== PE 20:2_20:4 ==

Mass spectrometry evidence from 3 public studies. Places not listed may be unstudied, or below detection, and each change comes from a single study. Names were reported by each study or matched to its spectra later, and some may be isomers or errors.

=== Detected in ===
* tongue (Homo sapiens): 1 study
* U2OS cells (Homo sapiens): 1 study
* liver (Macaca fascicularis): 1 study
* blood serum (Macaca fascicularis): 1 study
* hepatic portal vein serum (Macaca fascicularis): 1 study

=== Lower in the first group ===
* human U2OS osteosarcoma cells expressing Dmr-PERK | dimerizer (24 h) vs untreated | 2-fold (n=3)